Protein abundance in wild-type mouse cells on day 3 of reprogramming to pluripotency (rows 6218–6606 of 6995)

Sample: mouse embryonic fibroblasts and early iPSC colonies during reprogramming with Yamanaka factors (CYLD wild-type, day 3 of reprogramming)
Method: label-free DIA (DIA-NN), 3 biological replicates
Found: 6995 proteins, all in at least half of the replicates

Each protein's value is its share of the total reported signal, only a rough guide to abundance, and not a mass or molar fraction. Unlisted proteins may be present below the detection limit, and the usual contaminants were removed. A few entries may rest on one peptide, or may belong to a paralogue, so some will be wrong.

Gene name	Protein name	Abundance (ppm)	Found in
Zmat5	Zinc finger matrin-type protein 5	6.5	3/3
Nbea	Neurobeachin	6.5	3/3
Osbpl2	Oxysterol-binding protein-related protein 2	6.4	3/3
Cox11	Cytochrome c oxidase assembly protein COX11, mitochondrial	6.4	3/3
Tysnd1	Peroxisomal leader peptide-processing protease	6.4	3/3
Leprot	Leptin receptor gene-related protein	6.4	3/3
Tle6	Transducin-like enhancer protein 6	6.4	3/3
Gabpb1	GA-binding protein subunit beta-1	6.4	3/3
Rflnb	Refilin-B	6.4	3/3
Rnft1	E3 ubiquitin-protein ligase RNFT1	6.4	3/3
Ccnt2	Cyclin-T2	6.4	3/3
Sgtb	Small glutamine-rich tetratricopeptide repeat-containing protein beta	6.4	3/3
Atg101	Autophagy-related protein 101	6.4	3/3
Polr2j	DNA-directed RNA polymerase II subunit RPB11	6.4	3/3
Cbx6	Chromobox protein homolog 6	6.4	3/3
Ube2e1/Ube2e3/Ube2e2	Ubiquitin-conjugating enzyme E2 E1	6.4	3/3
Hjurp	Holliday junction recognition protein	6.4	3/3
Fam20c	Extracellular serine/threonine protein kinase FAM20C	6.4	3/3
Trerf1	Transcriptional-regulating factor 1	6.4	3/3
Cep63	Centrosomal protein of 63 kDa	6.4	3/3
Mcoln2	Mucolipin-2	6.4	3/3
Kdm5b	Lysine-specific demethylase 5B	6.4	2/3
Plekhb2	Pleckstrin homology domain-containing family B member 2	6.4	3/3
Mcm8	DNA helicase MCM8	6.4	2/3
Nfatc4	Nuclear factor of activated T-cells, cytoplasmic 4	6.4	3/3
Bach1	Transcription regulator protein BACH1	6.3	3/3
Cox17	Cytochrome c oxidase copper chaperone	6.3	3/3
Znf532	Zinc finger protein 532	6.3	3/3
Fiz1	Flt3-interacting zinc finger protein 1	6.3	3/3
Klhl42	Kelch-like protein 42	6.3	3/3
Gla	Alpha-galactosidase A	6.3	3/3
Lrrc8e	Volume-regulated anion channel subunit LRRC8E	6.3	3/3
Taf4	TATA-box-binding protein-associated factor 4	6.3	3/3
Rin3	Ras and Rab interactor 3	6.3	3/3
Kiaa0319l	Dyslexia-associated protein KIAA0319-like protein	6.3	3/3
Elmod2	ELMO domain-containing protein 2	6.3	2/3
Med24	Mediator of RNA polymerase II transcription subunit 24	6.3	3/3
Gpr155	Lysosomal cholesterol signaling protein	6.3	3/3
Furin	Furin	6.3	3/3
Banp	Protein BANP	6.3	3/3
Ercc8	DNA excision repair protein ERCC-8	6.2	3/3
Tab2	TGF-beta-activated kinase 1 and MAP3K7-binding protein 2	6.2	3/3
Ift140	Intraflagellar transport protein 140 homolog	6.2	3/3
Slc19a2	Thiamine transporter 1	6.2	3/3
Nav2	Neuron navigator 2	6.2	2/3
Slc25a40	Mitochondrial glutathione transporter SLC25A40	6.2	3/3
Tmem177	Transmembrane protein 177	6.2	3/3
Orc2	Origin recognition complex subunit 2	6.2	3/3
Ift25	Intraflagellar transport protein 25 homolog	6.2	3/3
Fv1	Friend virus susceptibility protein 1	6.2	3/3
Vangl1	Vang-like protein 1	6.2	3/3
Cyb561d2	Transmembrane reductase CYB561D2	6.2	3/3
Map9	Microtubule-associated protein 9	6.2	3/3
Amot	Angiomotin	6.2	3/3
Slc30a9	Proton-coupled zinc antiporter SLC30A9, mitochondrial	6.1	2/3
Fars2	Phenylalanine--tRNA ligase, mitochondrial	6.1	3/3
Npc1	NPC intracellular cholesterol transporter 1	6.1	3/3
Senp8	Sentrin-specific protease 8	6.1	2/3
Pfdn5	Prefoldin subunit 5	6.1	3/3
Arhgef28	Rho guanine nucleotide exchange factor 28	6.1	3/3
Timm29	Mitochondrial import inner membrane translocase subunit Tim29	6.1	3/3
Cpeb4	Cytoplasmic polyadenylation element-binding protein 4	6.1	3/3
Cln3	Battenin	6.1	3/3
Trnau1ap	tRNA selenocysteine 1-associated protein 1	6.1	3/3
Bmp2k	BMP-2-inducible protein kinase	6.1	3/3
Nfatc2ip	NFATC2-interacting protein	6.1	3/3
Fbxw17	F-box and WD-40 domain protein 17	6.1	3/3
Ikzf5	Zinc finger protein Pegasus	6.1	3/3
Dcaf5	DDB1- and CUL4-associated factor 5	6	3/3
Frmd6	FERM domain-containing protein 6	6	3/3
Kank1	KN motif and ankyrin repeat domains 1	6	3/3
Eola1	Protein EOLA1	6	2/3
Fat3	Protocadherin Fat 3	6	2/3
Mbp	Myelin basic protein	6	3/3
Card14	Caspase recruitment domain-containing protein 14	6	2/3
Coa3	Cytochrome c oxidase assembly factor 3 homolog, mitochondrial	6	3/3
Trim26	Tripartite motif-containing protein 26	6	3/3
Emp2	Epithelial membrane protein 2	6	3/3
Xrcc4	DNA repair protein XRCC4	6	3/3
Pde8a	High affinity cAMP-specific and IBMX-insensitive 3',5'-cyclic phosphodiesterase 8A	6	3/3
Tmem50a	Transmembrane protein 50A	6	3/3
Scarb1	Scavenger receptor class B member 1	6	3/3
Trpm7	Transient receptor potential cation channel subfamily M member 7	5.9	3/3
Vps8	Vacuolar protein sorting-associated protein 8 homolog	5.9	3/3
Iqsec2/Iqsec1	IQ motif and SEC7 domain-containing protein 2	5.9	3/3
Lysmd2	LysM and putative peptidoglycan-binding domain-containing protein 2	5.9	3/3
Plekha3	Pleckstrin homology domain-containing family A member 3	5.9	3/3
Armh3	Armadillo-like helical domain-containing protein 3	5.9	3/3
DSCC1	Sister chromatid cohesion protein DCC1	5.9	3/3
Brd9	Bromodomain-containing protein 9	5.9	3/3
Pdpn	Podoplanin	5.9	3/3
Ltbp2	Latent-transforming growth factor beta-binding protein 2	5.9	2/3
Coro2a	Coronin-2A	5.9	3/3
Pdk1/Pdk3	[Pyruvate dehydrogenase (acetyl-transferring)] kinase isozyme 1, mitochondrial	5.9	3/3
Angel2	Protein angel homolog 2	5.9	3/3
Steap2	Metalloreductase STEAP2	5.9	2/3
Prxl2c	Peroxiredoxin-like 2C	5.8	3/3
Dock4	Dedicator of cytokinesis protein 4	5.8	2/3
Diablo	Diablo IAP-binding mitochondrial protein	5.8	2/3
Gng2	Guanine nucleotide-binding protein G(I)/G(S)/G(O) subunit gamma-2	5.8	3/3
Arl5a	ADP-ribosylation factor-like protein 5A	5.8	3/3
Serpine1	Plasminogen activator inhibitor 1	5.8	3/3
Pfn3	Profilin-3	5.8	3/3
Fzd7	Frizzled-7	5.8	3/3
Tcaf1	TRPM8 channel-associated factor 1	5.8	3/3
Dpy19l4	Probable C-mannosyltransferase DPY19L4	5.8	3/3
Brca1	Breast cancer type 1 susceptibility protein homolog	5.8	3/3
Meaf6	Chromatin modification-related protein MEAF6	5.8	3/3
Tstd3	Thiosulfate sulfurtransferase/rhodanese-like domain-containing protein 3	5.8	3/3
Commd9	COMM domain-containing protein 9	5.8	3/3
Slc38a1	Sodium-coupled neutral amino acid symporter 1	5.8	2/3
Kdm2b	Lysine-specific demethylase 2B	5.7	3/3
Spg11	Spatacsin	5.7	3/3
Tfdp1	Transcription factor Dp-1	5.7	3/3
TCAIM	T-cell activation inhibitor, mitochondrial	5.7	3/3
Gpat3/Gpat4	Glycerol-3-phosphate acyltransferase 3	5.7	3/3
Cep43	Centrosomal protein 43	5.7	3/3
Pfdn1	Prefoldin subunit 1	5.7	2/3
Wdr62	WD repeat-containing protein 62	5.7	3/3
Fbxo21	F-box only protein 21	5.7	3/3
Aptx	Aprataxin	5.7	3/3
Cyba	Cytochrome b-245 light chain	5.7	3/3
Kdm6a	Lysine-specific demethylase 6A	5.7	3/3
E2f4	Transcription factor E2F4	5.7	3/3
Gtf3a	Transcription factor IIIA	5.7	3/3
Sap30l	Histone deacetylase complex subunit SAP30L	5.7	3/3
Clcn4	H(+)/Cl(-) exchange transporter 4	5.7	3/3
Ddhd1	Phospholipase DDHD1	5.7	3/3
Hdac4	Histone deacetylase 4	5.7	3/3
Usp40	Ubiquitin carboxyl-terminal hydrolase 40	5.7	3/3
Ctif	CBP80/20-dependent translation initiation factor	5.6	3/3
Eda2r	Tumor necrosis factor receptor superfamily member 27	5.6	3/3
Zdhhc12	Palmitoyltransferase ZDHHC12	5.6	3/3
Lyrm1	LYR motif-containing protein 1	5.6	2/3
Ndufa3	NADH dehydrogenase [ubiquinone] 1 alpha subcomplex subunit 3	5.6	2/3
Coq9	Ubiquinone biosynthesis protein COQ9, mitochondrial	5.6	3/3
Cenpq	Centromere protein Q	5.6	3/3
Sdhaf1	Succinate dehydrogenase assembly factor 1, mitochondrial	5.6	3/3
Ccdc92	Coiled-coil domain-containing protein 92	5.6	3/3
Anapc10	Anaphase-promoting complex subunit 10	5.6	3/3
Cep41	Centrosomal protein of 41 kDa	5.6	3/3
Emsy	BRCA2-interacting transcriptional repressor EMSY	5.6	3/3
Taf8	Transcription initiation factor TFIID subunit 8	5.6	3/3
Cep131	Centrosomal protein of 131 kDa	5.6	3/3
Mib2	E3 ubiquitin-protein ligase MIB2	5.6	3/3
Rnf138	E3 ubiquitin-protein ligase RNF138	5.6	3/3
Mex3c	RNA-binding E3 ubiquitin-protein ligase MEX3C	5.6	3/3
Brsk1	Serine/threonine-protein kinase BRSK1	5.6	2/3
Fut8	Alpha-(1,6)-fucosyltransferase	5.6	2/3
Spta1/Sptan1	Spectrin alpha chain, erythrocytic 1	5.6	2/3
Coa5	Cytochrome c oxidase assembly factor 5	5.5	2/3
Kif21b/Kif21a	Kinesin-like protein KIF21B	5.5	3/3
Msi1/Msi2	RNA-binding protein Musashi homolog 1	5.5	3/3
Lysmd1	LysM and putative peptidoglycan-binding domain-containing protein 1	5.5	3/3
Aph1a	Gamma-secretase subunit APH-1A	5.5	2/3
Rcbtb2	RCC1 and BTB domain-containing protein 2	5.5	3/3
Mcm9	DNA helicase MCM9	5.5	3/3
Clstn3	Calsyntenin-3	5.5	3/3
Esco2	N-acetyltransferase ESCO2	5.5	3/3
Tmem79	Transmembrane protein 79	5.5	3/3
Fxn	Frataxin, mitochondrial	5.5	2/3
Rbsn	Rabenosyn-5	5.5	3/3
Iap	IgE-binding protein	5.5	3/3
Rhoj	Rho-related GTP-binding protein RhoJ	5.5	3/3
Als2	Alsin	5.5	3/3
Lin54	Protein lin-54 homolog	5.5	3/3
Kcnab3	Voltage-gated potassium channel subunit beta-3	5.5	2/3
Nktr	NK-tumor recognition protein	5.5	3/3
Slc20a2	Sodium-dependent phosphate transporter 2	5.4	3/3
Evpl	Envoplakin	5.4	3/3
Zfyve27	Protrudin	5.4	3/3
Lrrc1	Leucine-rich repeat-containing protein 1	5.4	3/3
Poc1b	POC1 centriolar protein homolog B	5.4	2/3
Atpsckmt	ATP synthase subunit C lysine N-methyltransferase	5.4	3/3
Mpv17	Mitochondrial inner membrane protein Mpv17	5.4	3/3
Tgfbi	Transforming growth factor-beta-induced protein ig-h3	5.4	3/3
Ubp1	Upstream-binding protein 1	5.4	3/3
Zkscan1	Zinc finger protein with KRAB and SCAN domains 1	5.4	3/3
Tatdn2	TatD DNase domain-containing 2	5.4	3/3
Irak3	Interleukin-1 receptor-associated kinase 3	5.4	2/3
Polr3k	DNA-directed RNA polymerase III subunit RPC10	5.4	3/3
Fam104a	Family with sequence similarity 104, member A	5.4	3/3
Slc1a4	Neutral amino acid transporter A	5.4	3/3
Ptp4a1	Protein tyrosine phosphatase type IVA 1	5.4	3/3
Gjb3	Gap junction beta-3 protein	5.4	3/3
Znf143	Zinc finger protein 143	5.4	3/3
Reck	Reversion-inducing cysteine-rich protein with Kazal motifs	5.4	3/3
Slc2a3	Solute carrier family 2, facilitated glucose transporter member 3	5.4	2/3
Pars2	Probable proline--tRNA ligase, mitochondrial	5.4	3/3
Pxylp1	2-phosphoxylose phosphatase 1	5.3	3/3
C1qtnf1	Complement C1q tumor necrosis factor-related protein 1	5.3	3/3
Ccnd2	G1/S-specific cyclin-D2	5.3	3/3
Phf8	Histone lysine demethylase PHF8	5.3	3/3
Rmdn1	Regulator of microtubule dynamics protein 1	5.3	3/3
Mplkip	M-phase-specific PLK1-interacting protein	5.3	3/3
Katnb1	Katanin p80 WD40 repeat-containing subunit B1	5.3	3/3
Cdh13	Cadherin-13	5.3	3/3
Camsap2	Calmodulin-regulated spectrin-associated protein 2	5.3	3/3
Ptpn13	Tyrosine-protein phosphatase non-receptor type 13	5.3	3/3
Coil	Coilin	5.3	2/3
Hspb8	Heat shock protein beta-8	5.3	2/3
Akt1s1	Proline-rich AKT1 substrate 1	5.3	3/3
Mitd1	MIT domain-containing protein 1	5.3	3/3
Zfp292	Zinc finger protein 292	5.3	3/3
Rnf139	E3 ubiquitin-protein ligase RNF139	5.3	2/3
Fam136a	Protein FAM136A	5.2	3/3
Ccdc88c	Protein Daple	5.2	3/3
Nhsl1	NHS-like protein 1	5.2	3/3
Lsm3	U6 snRNA-associated Sm-like protein LSm3	5.2	2/3
Colec12	Collectin-12	5.2	2/3
Gpatch11	G patch domain-containing protein 11	5.2	3/3
Tiam1	Rho guanine nucleotide exchange factor TIAM1	5.2	3/3
Clca3a1	Calcium-activated chloride channel regulator 3A-1	5.2	2/3
Tsc22d4	TSC22 domain family protein 4	5.2	3/3
Zftraf1	Zinc finger TRAF-type-containing protein 1	5.2	2/3
Eml3	Echinoderm microtubule-associated protein-like 3	5.2	3/3
Taf7	Transcription initiation factor TFIID subunit 7	5.2	3/3
Vps54	Vacuolar protein sorting-associated protein 54	5.2	3/3
Dcbld2	Discoidin, CUB and LCCL domain-containing protein 2	5.2	2/3
2700097O09Rik	RIKEN cDNA 2700097O09 gene	5.2	3/3
Cyp2a5	Cytochrome P450 2A5	5.2	2/3
Trim2	Tripartite motif-containing protein 2	5.2	3/3
Rgp1	RAB6A-GEF complex partner protein 2	5.2	3/3
Vat1l	Synaptic vesicle membrane protein VAT-1 homolog-like	5.1	3/3
Tmem237	Transmembrane protein 237	5.1	3/3
Mtmr1	Phosphatidylinositol-3-phosphate phosphatase MTMR1	5.1	3/3
Tgif1/Tgif2	Homeobox protein TGIF1	5.1	3/3
Yipf4	Protein YIPF4	5.1	3/3
Kdm4c	Lysine-specific demethylase 4C	5.1	3/3
Col11a1	Collagen alpha-1(XI) chain	5.1	3/3
Irs2	Insulin receptor substrate 2	5.1	3/3
Ablim1	Actin-binding LIM protein 1	5.1	3/3
Rad54l2	Helicase ARIP4	5.1	3/3
Tubb4a	Tubulin beta-4A chain	5.1	3/3
Traf4	TNF receptor-associated factor 4	5.1	3/3
Bin3	Bridging integrator 3	5.1	2/3
Snapin	SNARE-associated protein Snapin	5.1	3/3
Chpf	Chondroitin sulfate synthase 2	5.1	2/3
Tex2	Testis-expressed protein 2	5.1	2/3
Blm	RecQ-like DNA helicase BLM	5.1	3/3
Dxo	Decapping and exoribonuclease protein	5.1	3/3
Rnf41	E3 ubiquitin-protein ligase NRDP1	5.1	3/3
Brip1	Fanconi anemia group J protein homolog	5.1	3/3
Flrt2	Leucine-rich repeat transmembrane protein FLRT2	5.1	2/3
Erfe	Erythroferrone	5	3/3
Sfxn2	Sideroflexin-2	5	3/3
Prrg3	Transmembrane gamma-carboxyglutamic acid protein 3	5	3/3
Tmem35a	Novel acetylcholine receptor chaperone	5	2/3
Praf2	PRA1 family protein 2	5	3/3
Itgb6	Integrin beta-6	5	3/3
Tmem205	Transmembrane protein 205	5	3/3
Dgat1	Diacylglycerol O-acyltransferase 1	5	3/3
Tor1a	Torsin-1A	5	3/3
Utp14b	U3 small nucleolar RNA-associated protein 14 homolog B	5	3/3
Wdr45b	WD repeat domain phosphoinositide-interacting protein 3	5	3/3
Bcl2l1	Bcl-2-like protein 1	5	3/3
Nemp1	Nuclear envelope integral membrane protein 1	5	3/3
Arrdc1	Arrestin domain-containing protein 1	5	3/3
Gps2	G protein pathway suppressor 2	5	3/3
Pde6d	Retinal rod rhodopsin-sensitive cGMP 3',5'-cyclic phosphodiesterase subunit delta	4.9	2/3
Cacna1c	Voltage-dependent L-type calcium channel subunit alpha-1C	4.9	3/3
Dis3l	DIS3-like exonuclease 1	4.9	3/3
Trim23	E3 ubiquitin-protein ligase TRIM23	4.9	2/3
Pfkfb3	6-phosphofructo-2-kinase/fructose-2, 6-biphosphatase 3 splice variant 2	4.9	3/3
Ank1	Ankyrin-1	4.9	2/3
Q8CCC3	Uncharacterized protein C12orf56 homolog	4.9	3/3
Ap4b1	AP-4 complex subunit beta-1	4.9	3/3
Chrac1	Chromatin accessibility complex protein 1	4.9	3/3
Ndufab1	Acyl carrier protein, mitochondrial	4.9	3/3
Susd2	Sushi domain-containing protein 2	4.9	2/3
Arhgap33	Rho GTPase-activating protein 33	4.9	3/3
Phc2	Polyhomeotic-like protein 2	4.8	3/3
Tecpr2	Tectonin beta-propeller repeat-containing 2	4.8	3/3
Zbtb10	Zinc finger and BTB domain-containing 10	4.8	3/3
Faap100	Fanconi anemia core complex-associated protein 100	4.8	3/3
Sec11c	Signal peptidase complex catalytic subunit SEC11C	4.8	3/3
Fam169a	Soluble lamin-associated protein of 75 kDa	4.8	3/3
Herpud1	Homocysteine-responsive endoplasmic reticulum-resident ubiquitin-like domain member 1 protein	4.8	3/3
Vil1	Villin-1	4.8	2/3
Aldh1b1	Aldehyde dehydrogenase X, mitochondrial	4.8	2/3
Radil	Ras-associating and dilute domain-containing protein	4.8	3/3
Mterf2	Transcription termination factor 2, mitochondrial	4.8	3/3
Mb21d2	Nucleotidyltransferase MB21D2	4.8	2/3
Alkbh7	Alpha-ketoglutarate-dependent dioxygenase alkB homolog 7, mitochondrial	4.8	3/3
Nek6	Serine/threonine-protein kinase Nek6	4.8	3/3
Pex19	Peroxisomal biogenesis factor 19	4.8	2/3
Stambpl1	AMSH-like protease	4.8	3/3
Dlgap1	Disks large-associated protein 1	4.8	2/3
Msrb2	Methionine-R-sulfoxide reductase B2, mitochondrial	4.8	3/3
Crim1	Cysteine-rich motor neuron 1 protein	4.8	2/3
Pcnx3	Pecanex-like protein 3	4.8	3/3
Q9D2X8	Uncharacterized protein C8orf76 homolog	4.8	3/3
Jade1	Protein Jade-1	4.8	3/3
Zbtb14	Zinc finger and BTB domain-containing protein 14	4.7	3/3
Lamtor4	Ragulator complex protein LAMTOR4	4.7	3/3
Cdt1	DNA replication factor Cdt1	4.7	3/3
Gpr176	G-protein coupled receptor 176	4.7	3/3
Zfp930	Zinc finger protein 930	4.7	2/3
Dgcr2	Integral membrane protein DGCR2/IDD	4.7	3/3
Sntb2	Beta-2-syntrophin	4.7	3/3
Chst14	Carbohydrate sulfotransferase 14	4.7	3/3
Slc27a1/Slc27a4	Long-chain fatty acid transport protein 1	4.7	3/3
Anxa10	Annexin A10	4.7	3/3
Plekhh2	Pleckstrin homology domain-containing family H member 2	4.7	3/3
Pacs2	Phosphofurin acidic cluster sorting protein 2	4.6	3/3
Rnf126	E3 ubiquitin-protein ligase RNF126	4.6	2/3
Tti2	TELO2-interacting protein 2	4.6	3/3
Npr2	Atrial natriuretic peptide receptor 2	4.6	3/3
Gpsm1/Gpsm2	G-protein-signaling modulator 1	4.6	3/3
Stk25	Serine/threonine-protein kinase 25	4.6	3/3
Rpp14	Ribonuclease P protein subunit p14	4.6	3/3
Tmem147	BOS complex subunit TMEM147	4.6	3/3
Lrrk2	Leucine-rich repeat serine/threonine-protein kinase 2	4.6	2/3
Ttc7b	Tetratricopeptide repeat protein 7B	4.6	3/3
Kdm4a	Lysine-specific demethylase 4A	4.6	3/3
Fahd2a	Oxaloacetate tautomerase Fahd2a, mitochondrial	4.6	2/3
Siae	Sialate O-acetylesterase	4.6	3/3
Mapk8ip3	C-Jun-amino-terminal kinase-interacting protein 3	4.6	3/3
Trim65	E3 ubiquitin-protein ligase TRIM65	4.6	3/3
Atf6b	Cyclic AMP-dependent transcription factor ATF-6 beta	4.6	3/3
Etv3	ETS translocation variant 3	4.6	3/3
Znhit1	Zinc finger HIT domain-containing protein 1	4.6	3/3
Marchf6	E3 ubiquitin-protein ligase MARCHF6	4.5	3/3
Cntrob	Centrobin	4.5	3/3
Dcp2	m7GpppN-mRNA hydrolase	4.5	3/3
Aig1	Androgen-induced gene 1 protein	4.5	2/3
Dnajb9	DnaJ homolog subfamily B member 9	4.5	2/3
Ttll4	Tubulin monoglutamylase TTLL4	4.5	3/3
Cep97	Centrosomal protein of 97 kDa	4.5	3/3
Q80X32	UPF0461 protein C5orf24 homolog	4.5	3/3
Habp4	Intracellular hyaluronan-binding protein 4	4.5	3/3
Agpat1	1-acyl-sn-glycerol-3-phosphate acyltransferase alpha	4.4	3/3
Mlx	Max-like protein X	4.4	3/3
Rnf149	E3 ubiquitin-protein ligase RNF149	4.4	3/3
Atg2a	Autophagy-related protein 2 homolog A	4.4	3/3
Ndfip2	NEDD4 family-interacting protein 2	4.4	2/3
Caap1	Caspase activity and apoptosis inhibitor 1	4.4	3/3
Lama2	Laminin subunit alpha-2	4.4	3/3
Mier1	Mesoderm induction early response protein 1	4.4	2/3
Supt3	SPT3, SAGA and STAGA complex component	4.4	3/3
Tmeff1	Tomoregulin-1	4.4	2/3
Myo10	Unconventional myosin-X	4.4	3/3
Zmym3	Zinc finger MYM-type protein 3	4.4	3/3
Nnmt	Nicotinamide N-methyltransferase	4.4	3/3
Ubqln4	Ubiquilin-4	4.4	3/3
Dusp14	Dual specificity protein phosphatase 14	4.4	3/3
Cspp1	Centrosome and spindle pole associated protein 1	4.4	3/3
Ebpl	Emopamil-binding protein-like	4.3	3/3
Obi1	ORC ubiquitin ligase 1	4.3	3/3
Fam120b	Constitutive coactivator of peroxisome proliferator-activated receptor gamma	4.3	3/3
Gpnmb	Transmembrane glycoprotein NMB	4.3	2/3
Ccm2	Cerebral cavernous malformations protein 2 homolog	4.3	3/3
Sh2d3c	SH2 domain-containing protein 3C	4.3	3/3
Get1	Guided entry of tail-anchored proteins factor 1	4.3	3/3
Haspin	Serine/threonine-protein kinase haspin	4.3	3/3
Traf3	TNF receptor-associated factor 3	4.3	3/3
Hoxc6	Homeobox protein Hox-C6	4.3	2/3
Retsat	All-trans-retinol 13,14-reductase	4.3	2/3
Cenpc	Centromere protein C	4.3	3/3
Zbtb33	Transcriptional regulator Kaiso	4.3	2/3
Ap5z1	AP-5 complex subunit zeta-1	4.3	3/3
Col11a2	Collagen alpha-2(XI) chain	4.2	3/3
Cdc26	Anaphase-promoting complex subunit CDC26	4.2	3/3
Cmc2	COX assembly mitochondrial protein 2 homolog	4.2	3/3
Glmn	Glomulin	4.2	3/3
Prr12	Proline-rich protein 12	4.2	3/3
Aspm	Abnormal spindle-like microcephaly-associated protein homolog	4.2	3/3
Slc35e1	Solute carrier family 35 member E1	4.2	3/3
Sgsh	Heparan N-sulfatase	4.2	3/3
Sncg	Gamma-synuclein	4.2	2/3
Scara3	Scavenger receptor class A member 3	4.2	2/3
Ctdsp2	Carboxy-terminal domain RNA polymerase II polypeptide A small phosphatase 2	4.2	2/3
Stx16	Syntaxin-16	4.2	3/3
Uri1	Unconventional prefoldin RPB5 interactor	4.2	3/3
Fam3a	Protein FAM3A	4.2	3/3
St3gal6	Type 2 lactosamine alpha-2,3-sialyltransferase	4.2	2/3
Ankrd40	Ankyrin repeat domain-containing protein 40	4.2	3/3
Fam83d	Protein FAM83D	4.2	3/3
Rnf34	E3 ubiquitin-protein ligase RNF34	4.2	3/3
Galm	Galactose mutarotase	4.2	2/3
Cbx2	Chromobox protein homolog 2	4.2	3/3
Nmnat1	Nicotinamide/nicotinic acid mononucleotide adenylyltransferase 1	4.2	2/3
Edrf1	Erythroid differentiation-related factor 1	4.2	3/3
Mtmr12	Myotubularin-related protein 12	4.2	3/3
Cdc42ep4	Cdc42 effector protein 4	4.1	3/3
Zfyve19	Abscission/NoCut checkpoint regulator	4.1	3/3
Zfp36l1	mRNA decay activator protein ZFP36L1	4.1	3/3
Lmf1	Lipase maturation factor 1	4.1	2/3
Npnt	Nephronectin	4.1	3/3